== EHD4 EH domain containing 4 in Canis lupus ==

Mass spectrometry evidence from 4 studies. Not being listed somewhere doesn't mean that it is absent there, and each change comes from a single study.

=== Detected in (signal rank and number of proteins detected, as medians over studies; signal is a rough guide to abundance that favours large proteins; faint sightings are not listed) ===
- endothelial colony-forming cells [rank 270 of 7200 (1 study)]
- mammary tumor [rank 510 of 2000 (1 study)]
- SI-6 cells (Canis lupus familiaris with Influenza A virus) [rank 760 of 1300 (1 study)]
- MDCK cells (Canis lupus familiaris with Influenza A virus) [rank 920 of 1300 (1 study)]

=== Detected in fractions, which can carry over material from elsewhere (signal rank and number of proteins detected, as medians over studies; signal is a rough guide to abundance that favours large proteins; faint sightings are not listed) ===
- dog uterine stromal cells, extracellular vesicles [rank 210 of 2200 (1 study)]